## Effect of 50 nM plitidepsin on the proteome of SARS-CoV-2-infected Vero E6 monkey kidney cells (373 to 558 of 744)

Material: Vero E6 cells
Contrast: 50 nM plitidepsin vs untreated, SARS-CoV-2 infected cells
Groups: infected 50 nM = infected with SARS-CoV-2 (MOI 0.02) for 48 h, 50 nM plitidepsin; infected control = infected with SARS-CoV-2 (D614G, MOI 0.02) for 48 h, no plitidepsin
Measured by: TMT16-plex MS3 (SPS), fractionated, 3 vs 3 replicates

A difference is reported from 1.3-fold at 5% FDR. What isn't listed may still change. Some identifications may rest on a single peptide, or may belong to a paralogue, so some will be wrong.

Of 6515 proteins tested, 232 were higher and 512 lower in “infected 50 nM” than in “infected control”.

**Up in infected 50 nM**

| gene | description | matched species | fold | consistent replicates | q |
| --- | --- | --- | --- | --- | --- |
| FN3KRP | Ketosamine-3-kinase | Homo sapiens | 1.3× | 3/3 | 0.03 |
| CSTF2 | Cleavage stimulation factor subunit 2 | Homo sapiens | 1.3× | 3/3 | 0.006 |
| STX5 | Syntaxin-5 | Homo sapiens | 1.3× | 3/3 | 0.03 |
| RAB11FIP5 | Rab11 family-interacting protein 5 | Homo sapiens | 1.3× | 3/3 | 0.002 |
| PDZK1 | Na(+)/H(+) exchange regulatory cofactor NHE-RF3 | Pongo abelii | 1.3× | 3/3 | 0.02 |
| CPPED1 | Serine/threonine-protein phosphatase CPPED1 | Pongo abelii | 1.3× | 3/3 | 0.02 |
| RPL26 | Large ribosomal subunit protein uL24 | Homo sapiens | 1.3× | 3/3 | 0.008 |
| ZSWIM8 | Zinc finger SWIM domain-containing protein 8 | Homo sapiens | 1.3× | 3/3 | 0.02 |
| UIMC1 | BRCA1-A complex subunit RAP80 | Homo sapiens | 1.3× | 3/3 | 0.05 |
| RALGPS2 | Ras-specific guanine nucleotide-releasing factor RalGPS2 | Homo sapiens | 1.3× | 3/3 | 0.01 |
| CTIF | CBP80/20-dependent translation initiation factor | Homo sapiens | 1.3× | 3/3 | 0.04 |
| PMM2 | Phosphomannomutase 2 | Macaca fascicularis | 1.3× | 3/3 | 0.004 |
| NEDD4L | E3 ubiquitin-protein ligase NEDD4-like | Homo sapiens | 1.3× | 3/3 | 0.006 |
| RAB32 | Ras-related protein Rab-32 | Homo sapiens | 1.3× | 3/3 | 0.01 |
| FBXO11 | F-box only protein 11 | Homo sapiens | 1.3× | 3/3 | 0.006 |
| PABPC1 | Polyadenylate-binding protein 1 | Homo sapiens | 1.3× | 3/3 | 0.002 |
| RAD23A | UV excision repair protein RAD23 homolog A | Homo sapiens | 1.3× | 3/3 | 0.01 |
| CWC15 | Spliceosome-associated protein CWC15 homolog | Homo sapiens | 1.3× | 3/3 | 0.03 |
| INHBA | Inhibin beta A chain | Homo sapiens | 1.3× | 3/3 | 0.02 |
| RPS15 | Small ribosomal subunit protein uS19 | Homo sapiens | 1.3× | 3/3 | 0.004 |
| RPL36 | Large ribosomal subunit protein eL36 | Homo sapiens | 1.3× | 3/3 | 0.009 |
| UBE2B | Ubiquitin-conjugating enzyme E2 B | Homo sapiens | 1.3× | 3/3 | 0.03 |
| RPL11 | Large ribosomal subunit protein uL5 | Homo sapiens | 1.3× | 3/3 | 0.006 |
| RNASEH1 | Ribonuclease H1 | Homo sapiens | 1.3× | 3/3 | 0.04 |
| RPL19 | Large ribosomal subunit protein eL19 | Homo sapiens | 1.3× | 3/3 | 0.01 |
| KIRREL1 | Kin of IRRE-like protein 1 | Homo sapiens | 1.3× | 3/3 | 0.006 |
| CTH | Cystathionine gamma-lyase | Macaca fascicularis | 1.3× | 3/3 | 0.01 |
| SRM | Spermidine synthase | Homo sapiens | 1.3× | 3/3 | 0.006 |
| GOSR2 | Golgi SNAP receptor complex member 2 | Homo sapiens | 1.3× | 3/3 | 0.02 |
| MTCL3 | Microtubule cross-linking factor 3 | Homo sapiens | 1.3× | 3/3 | 0.03 |
| RPL21 | Large ribosomal subunit protein eL21 | Homo sapiens | 1.3× | 3/3 | 0.003 |
| ECHDC3 | Enoyl-CoA hydratase domain-containing protein 3, mitochondrial | Homo sapiens | 1.3× | 3/3 | 0.03 |
| MAP2K4 | Dual specificity mitogen-activated protein kinase kinase 4 | Homo sapiens | 1.3× | 3/3 | 0.04 |
| NQO1 | NAD(P)H dehydrogenase [quinone] 1 | Pongo abelii | 1.3× | 3/3 | 0.03 |
| PRP4K | Serine/threonine-protein kinase PRP4 homolog | Homo sapiens | 1.3× | 3/3 | 0.04 |
| JMJD6 | Bifunctional arginine demethylase and lysyl-hydroxylase JMJD6 | Homo sapiens | 1.3× | 3/3 | 0.007 |
| MORF4L1 | Mortality factor 4-like protein 1 | Pongo abelii | 1.3× | 3/3 | 0.04 |
| SCAF4 | SR-related and CTD-associated factor 4 | Homo sapiens | 1.3× | 3/3 | 0.005 |
| CHTOP | Chromatin target of PRMT1 protein | Homo sapiens | 1.3× | 3/3 | 0.02 |
| GAR1 | H/ACA ribonucleoprotein complex subunit 1 | Homo sapiens | 1.3× | 3/3 | 0.04 |
| PALM2AKAP2 | PALM2-AKAP2 fusion protein | Homo sapiens | 1.3× | 3/3 | 0.02 |
| PUM2 | Pumilio homolog 2 | Homo sapiens | 1.3× | 3/3 | 0.02 |
| RPS3 | Small ribosomal subunit protein uS3 | Homo sapiens | 1.3× | 3/3 | 0.005 |
| UQCC1 | Ubiquinol-cytochrome c reductase complex assembly factor 1 | Homo sapiens | 1.3× | 3/3 | 0.02 |
| RPS18 | Small ribosomal subunit protein uS13 | Homo sapiens | 1.3× | 3/3 | 0.007 |
| CAMSAP1 | Calmodulin-regulated spectrin-associated protein 1 | Homo sapiens | 1.3× | 3/3 | 0.05 |

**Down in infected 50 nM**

| symbol | protein name | organism | fold | consistent replicates | q |
| --- | --- | --- | --- | --- | --- |
| BUB1 | Mitotic checkpoint serine/threonine-protein kinase BUB1 | Homo sapiens | 1.8× | 3/3 | 0.004 |
| KIFC1 | Kinesin-like protein KIFC1 | Homo sapiens | 1.8× | 3/3 | 0.0009 |
| FOLR1 | Folate receptor alpha | Homo sapiens | 1.8× | 3/3 | 0.02 |
| NCSTN | Nicastrin | Homo sapiens | 1.8× | 3/3 | 0.002 |
| MKI67 | Proliferation marker protein Ki-67 | Homo sapiens | 1.8× | 3/3 | 0.01 |
| COQ8B | Atypical kinase COQ8B, mitochondrial | Homo sapiens | 1.8× | 3/3 | 0.003 |
| EDRF1 | Erythroid differentiation-related factor 1 | Homo sapiens | 1.8× | 3/3 | 0.004 |
| SLC2A14/SLC2A3 | Solute carrier family 2, facilitated glucose transporter member 14 | Homo sapiens | 1.8× | 3/3 | 0.02 |
| CD44 | CD44 antigen | Homo sapiens | 1.8× | 3/3 | 0.03 |
| POLA1 | DNA polymerase alpha catalytic subunit | Homo sapiens | 1.8× | 3/3 | 0.0002 |
| CARHSP1 | Calcium-regulated heat-stable protein 1 | Homo sapiens | 1.8× | 3/3 | 0.005 |
| INCENP | Inner centromere protein | Homo sapiens | 1.8× | 3/3 | 0.009 |
| SDHAF4 | Succinate dehydrogenase assembly factor 4, mitochondrial | Homo sapiens | 1.8× | 3/3 | 0.04 |
| CYTH2 | Cytohesin-2 | Chlorocebus sabaeus | 1.8× | 3/3 | 0.006 |
| CDC45 | Cell division control protein 45 homolog | Homo sapiens | 1.8× | 3/3 | 0.002 |
| KNSTRN | Small kinetochore-associated protein | Homo sapiens | 1.8× | 3/3 | 0.02 |
| ELOVL5 | Very long chain fatty acid elongase 5 | Macaca fascicularis | 1.8× | 3/3 | 0.01 |
| SPAG5 | Sperm-associated antigen 5 | Homo sapiens | 1.8× | 3/3 | 0.01 |
| DNASE1L1 | Deoxyribonuclease-1-like 1 | Chlorocebus sabaeus | 1.8× | 3/3 | 0.004 |
| IRS2 | Insulin receptor substrate 2 | Homo sapiens | 1.8× | 3/3 | 0.001 |
| PDK2 | [Pyruvate dehydrogenase (acetyl-transferring)] kinase isozyme 2, mitochondrial | Homo sapiens | 1.8× | 3/3 | 0.009 |
| GPRIN1 | G protein-regulated inducer of neurite outgrowth 1 | Homo sapiens | 1.8× | 3/3 | 0.0006 |
| CETN2 | Centrin-2 | Homo sapiens | 1.8× | 3/3 | 0.01 |
| GNS | N-acetylglucosamine-6-sulfatase | Homo sapiens | 1.8× | 3/3 | 0.02 |
| ANKRD52 | Serine/threonine-protein phosphatase 6 regulatory ankyrin repeat subunit C | Homo sapiens | 1.8× | 3/3 | 0.0006 |
| CHCHD5 | Coiled-coil-helix-coiled-coil-helix domain-containing protein 5 | Homo sapiens | 1.8× | 3/3 | 0.03 |
| DPYD | Dihydropyrimidine dehydrogenase [NADP(+)] | Homo sapiens | 1.7× | 3/3 | 0.02 |
| BBX | HMG box transcription factor BBX | Homo sapiens | 1.7× | 3/3 | 0.01 |
| AHDC1 | Transcription factor Gibbin | Homo sapiens | 1.7× | 3/3 | 0.02 |
| BMPR2 | Bone morphogenetic protein receptor type-2 | Homo sapiens | 1.7× | 3/3 | 0.0003 |
| ACVR2A | Activin receptor type-2A | Homo sapiens | 1.7× | 3/3 | 0.04 |
| STAT3 | Signal transducer and activator of transcription 3 | Homo sapiens | 1.7× | 3/3 | 0.0003 |
| TNS2 | Tensin-2 | Homo sapiens | 1.7× | 3/3 | 0.04 |
| CEP55 | Centrosomal protein of 55 kDa | Homo sapiens | 1.7× | 3/3 | 0.01 |
| DERPC | Decreased expression in renal and prostate cancer protein | Homo sapiens | 1.7× | 3/3 | 0.02 |
| IFIH1 | Interferon-induced helicase C domain-containing protein 1 | Homo sapiens | 1.7× | 3/3 | 0.001 |
| USH1C | Harmonin | Homo sapiens | 1.7× | 3/3 | 0.001 |
| HMMR | Hyaluronan mediated motility receptor | Homo sapiens | 1.7× | 3/3 | 0.002 |
| RAD51 | DNA repair protein RAD51 homolog 1 | Homo sapiens | 1.7× | 3/3 | 0.04 |
| TMEM43 | Transmembrane protein 43 | Homo sapiens | 1.7× | 3/3 | 0.04 |
| PLA2R1 | Secretory phospholipase A2 receptor | Pongo abelii | 1.7× | 3/3 | 0.002 |
| WBP2 | WW domain-binding protein 2 | Homo sapiens | 1.7× | 3/3 | 0.03 |
| PKP2 | Plakophilin-2 | Homo sapiens | 1.7× | 3/3 | 0.001 |
| IRF9 | Interferon regulatory factor 9 | Homo sapiens | 1.7× | 3/3 | 0.03 |
| KIF22 | Kinesin-like protein KIF22 | Homo sapiens | 1.7× | 3/3 | 0.002 |
| ITIH3 | Inter-alpha-trypsin inhibitor heavy chain H3 | Pongo abelii | 1.7× | 3/3 | 0.02 |
| FLYWCH2 | FLYWCH family member 2 | Homo sapiens | 1.7× | 3/3 | 0.02 |
| MASTL | Serine/threonine-protein kinase greatwall | Homo sapiens | 1.7× | 3/3 | 0.03 |
| DENND2B | DENN domain-containing protein 2B | Homo sapiens | 1.7× | 3/3 | 0.0004 |
| IRF2 | Interferon regulatory factor 2 | Homo sapiens | 1.7× | 3/3 | 0.05 |
| MAGED2 | Melanoma-associated antigen D2 | Homo sapiens | 1.7× | 3/3 | 0.0003 |
| IGF1R | Insulin-like growth factor 1 receptor | Homo sapiens | 1.7× | 3/3 | 0.002 |
| CHEK1 | Serine/threonine-protein kinase Chk1 | Homo sapiens | 1.7× | 3/3 | 0.0006 |
| POLE2 | DNA polymerase epsilon subunit 2 | Homo sapiens | 1.7× | 3/3 | 0.01 |
| GNB4 | Guanine nucleotide-binding protein subunit beta-4 | Homo sapiens | 1.7× | 3/3 | 0.02 |
| PHLPP1 | PH domain leucine-rich repeat-containing protein phosphatase 1 | Homo sapiens | 1.7× | 3/3 | 0.007 |
| LAMA5 | Laminin subunit alpha-5 | Homo sapiens | 1.7× | 3/3 | 0.0003 |
| FLCN | Folliculin | Homo sapiens | 1.7× | 3/3 | 0.01 |
| KDM4A | Lysine-specific demethylase 4A | Homo sapiens | 1.7× | 3/3 | 0.04 |
| CD9 | CD9 antigen | Chlorocebus sabaeus | 1.7× | 3/3 | 0.007 |
| SHPRH | E3 ubiquitin-protein ligase SHPRH | Homo sapiens | 1.7× | 3/3 | 0.02 |
| GNL3L | Guanine nucleotide-binding protein-like 3-like protein | Homo sapiens | 1.7× | 3/3 | 0.0003 |
| LTBP3 | Latent-transforming growth factor beta-binding protein 3 | Homo sapiens | 1.7× | 3/3 | 0.002 |
| ITGA5 | Integrin alpha-5 | Homo sapiens | 1.7× | 3/3 | 0.004 |
| CDKAL1 | Threonylcarbamoyladenosine tRNA methylthiotransferase | Homo sapiens | 1.7× | 3/3 | 0.0009 |
| INSR | Insulin receptor | Homo sapiens | 1.7× | 3/3 | 0.04 |
| ANLN | Anillin | Homo sapiens | 1.7× | 3/3 | 0.003 |
| UBR5 | E3 ubiquitin-protein ligase UBR5 | Homo sapiens | 1.7× | 3/3 | 0.0003 |
| CNNM2 | Metal transporter CNNM2 | Homo sapiens | 1.6× | 3/3 | 0.01 |
| SHCBP1 | SHC SH2 domain-binding protein 1 | Homo sapiens | 1.6× | 3/3 | 0.006 |
| DCAF8 | DDB1- and CUL4-associated factor 8 | Homo sapiens | 1.6× | 3/3 | 0.009 |
| RIF1 | Telomere-associated protein RIF1 | Homo sapiens | 1.6× | 3/3 | 0.002 |
| TLR2 | Toll-like receptor 2 | Gorilla gorilla | 1.6× | 3/3 | 0.005 |
| SLC1A5 | Neutral amino acid transporter B(0) | Homo sapiens | 1.6× | 3/3 | 0.005 |
| KIAA0513 | Uncharacterized protein KIAA0513 | Homo sapiens | 1.6× | 3/3 | 0.01 |
| KIF11 | Kinesin-like protein KIF11 | Homo sapiens | 1.6× | 3/3 | 0.0001 |
| GGA2 | ADP-ribosylation factor-binding protein GGA2 | Homo sapiens | 1.6× | 3/3 | 0.006 |
| ECD | Protein ecdysoneless homolog | Homo sapiens | 1.6× | 3/3 | 0.001 |
| TFB2M | Dimethyladenosine transferase 2, mitochondrial | Homo sapiens | 1.6× | 3/3 | 0.02 |
| PCNP | PEST proteolytic signal-containing nuclear protein | Homo sapiens | 1.6× | 3/3 | 0.02 |
| KLHL11 | Kelch-like protein 11 | Homo sapiens | 1.6× | 3/3 | 0.04 |
| MTERF3 | Transcription termination factor 3, mitochondrial | Homo sapiens | 1.6× | 3/3 | 0.01 |
| TRABD | TraB domain-containing protein | Homo sapiens | 1.6× | 3/3 | 0.01 |
| IRS1 | Insulin receptor substrate 1 | Chlorocebus sabaeus | 1.6× | 3/3 | 0.04 |
| TRIM32 | E3 ubiquitin-protein ligase TRIM32 | Homo sapiens | 1.6× | 3/3 | 0.004 |
| PLXND1 | Plexin-D1 | Homo sapiens | 1.6× | 3/3 | 0.007 |
| HELLS | Lymphoid-specific helicase | Homo sapiens | 1.6× | 3/3 | 0.0003 |
| ABHD17B | Alpha/beta hydrolase domain-containing protein 17B | Homo sapiens | 1.6× | 3/3 | 0.02 |
| HKDC1 | Hexokinase HKDC1 | Homo sapiens | 1.6× | 3/3 | 0.0009 |
| SLC38A1 | Sodium-coupled neutral amino acid symporter 1 | Homo sapiens | 1.6× | 3/3 | 0.009 |
| SPTLC2 | Serine palmitoyltransferase 2 | Homo sapiens | 1.6× | 3/3 | 0.0002 |
| NCAPD3 | Condensin-2 complex subunit D3 | Homo sapiens | 1.6× | 3/3 | 0.004 |
| MAD2L1 | Mitotic spindle assembly checkpoint protein MAD2A | Homo sapiens | 1.6× | 3/3 | 0.003 |
| LIG1 | DNA ligase 1 | Homo sapiens | 1.6× | 3/3 | 0.0003 |
| ADGRG6 | Adhesion G-protein coupled receptor G6 | Homo sapiens | 1.6× | 3/3 | 0.001 |
| PCSK5 | Proprotein convertase subtilisin/kexin type 5 | Homo sapiens | 1.6× | 3/3 | 0.04 |
| UBR2 | E3 ubiquitin-protein ligase UBR2 | Homo sapiens | 1.6× | 3/3 | 0.0006 |
| PLEKHH2 | Pleckstrin homology domain-containing family H member 2 | Homo sapiens | 1.6× | 3/3 | 0.0007 |
| CERCAM | Inactive glycosyltransferase 25 family member 3 | Homo sapiens | 1.6× | 3/3 | 0.009 |
| MMP14 | Matrix metalloproteinase-14 | Homo sapiens | 1.6× | 3/3 | 0.007 |
| OCLN | Occludin | Pongo abelii | 1.6× | 3/3 | 0.01 |
| CXADR | Coxsackievirus and adenovirus receptor homolog | Homo sapiens | 1.6× | 3/3 | 0.001 |
| CGNL1 | Cingulin-like protein 1 | Homo sapiens | 1.6× | 3/3 | 0.001 |
| STAT2 | Signal transducer and activator of transcription 2 | Homo sapiens | 1.6× | 3/3 | 0.003 |
| CDK1 | Cyclin-dependent kinase 1 | Homo sapiens | 1.6× | 3/3 | 0.02 |
| REEP4 | Receptor expression-enhancing protein 4 | Homo sapiens | 1.6× | 3/3 | 0.001 |
| SLC5A3 | Sodium/myo-inositol cotransporter | Homo sapiens | 1.6× | 3/3 | 0.01 |
| SLC29A1 | Equilibrative nucleoside transporter 1 | Homo sapiens | 1.6× | 3/3 | 0.01 |
| CNOT6 | CCR4-NOT transcription complex subunit 6 | Homo sapiens | 1.6× | 3/3 | 0.009 |
| HMCES | Abasic site processing protein HMCES | Homo sapiens | 1.6× | 3/3 | 0.005 |
| SYT1 | Synaptotagmin-1 | Homo sapiens | 1.6× | 3/3 | 0.006 |
| CAVIN1 | Caveolae-associated protein 1 | Homo sapiens | 1.6× | 3/3 | 0.0007 |
| GOLIM4 | Golgi integral membrane protein 4 | Homo sapiens | 1.6× | 3/3 | 0.0003 |
| ABCC5 | ATP-binding cassette sub-family C member 5 | Homo sapiens | 1.6× | 3/3 | 0.001 |
| P4HA2 | Prolyl 4-hydroxylase subunit alpha-2 | Homo sapiens | 1.6× | 3/3 | 0.001 |
| CD81 | CD81 antigen | Chlorocebus sabaeus | 1.6× | 3/3 | 0.02 |
| ADAM9 | Disintegrin and metalloproteinase domain-containing protein 9 | Homo sapiens | 1.6× | 3/3 | 0.002 |
| PRCP | Lysosomal Pro-X carboxypeptidase | Pongo abelii | 1.6× | 3/3 | 0.006 |
| L3HYPDH | Trans-3-hydroxy-L-proline dehydratase | Homo sapiens | 1.6× | 3/3 | 0.002 |
| DNMT3A | DNA (cytosine-5)-methyltransferase 3A | Homo sapiens | 1.6× | 3/3 | 0.007 |
| LGALS8 | Galectin-8 | Homo sapiens | 1.6× | 3/3 | 0.006 |
| MCM10 | Protein MCM10 homolog | Homo sapiens | 1.6× | 3/3 | 0.04 |
| HK2 | Hexokinase-2 | Homo sapiens | 1.6× | 3/3 | 0.0003 |
| CPNE1 | Copine-1 | Homo sapiens | 1.5× | 3/3 | 0.002 |
| NAV2 | Neuron navigator 2 | Homo sapiens | 1.5× | 3/3 | 0.05 |
| SLC5A6 | Sodium-dependent multivitamin transporter | Homo sapiens | 1.5× | 3/3 | 0.02 |
| ADAM17 | Disintegrin and metalloproteinase domain-containing protein 17 | Homo sapiens | 1.5× | 3/3 | 0.002 |
| WDHD1 | WD repeat and HMG-box DNA-binding protein 1 | Homo sapiens | 1.5× | 3/3 | 0.001 |
| ATP10D | Phospholipid-transporting ATPase VD | Homo sapiens | 1.5× | 3/3 | 0.009 |
| ENTPD6 | Ectonucleoside triphosphate diphosphohydrolase 6 | Homo sapiens | 1.5× | 3/3 | 0.04 |
| RTF2 | Replication termination factor 2 | Macaca fascicularis | 1.5× | 3/3 | 0.05 |
| BTD | Biotinidase | Homo sapiens | 1.5× | 3/3 | 0.04 |
| RIOK2 | Serine/threonine-protein kinase RIO2 | Homo sapiens | 1.5× | 3/3 | 0.03 |
| RASSF7 | Ras association domain-containing protein 7 | Homo sapiens | 1.5× | 3/3 | 0.03 |
| ANKH | Mineralization regulator ANKH | Homo sapiens | 1.5× | 3/3 | 0.002 |
| TYRO3 | Tyrosine-protein kinase receptor TYRO3 | Homo sapiens | 1.5× | 3/3 | 0.02 |
| BRCA1 | Breast cancer type 1 susceptibility protein homolog | Macaca mulatta | 1.5× | 3/3 | 0.03 |
| JAK1 | Tyrosine-protein kinase JAK1 | Homo sapiens | 1.5× | 3/3 | 0.004 |
| SYTL4 | Synaptotagmin-like protein 4 | Homo sapiens | 1.5× | 3/3 | 0.02 |
| GLUL | Glutamine synthetase | Homo sapiens | 1.5× | 3/3 | 0.02 |